## PRPF8 (MPN domain-containing protein) in Cavia porcellus

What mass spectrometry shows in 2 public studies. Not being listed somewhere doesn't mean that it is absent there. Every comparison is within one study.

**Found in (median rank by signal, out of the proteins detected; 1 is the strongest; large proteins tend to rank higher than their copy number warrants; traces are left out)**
- retina: no. 49 of 6600 (1 study)
- choroid: no. 81 of 6700 (1 study)
- sclera: no. 290 of 6100 (1 study)

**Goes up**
- aortic constriction plus isoproterenol heart failure vs sham control, in left ventricle free wall of guinea pig hearts: 1.4x (n=4)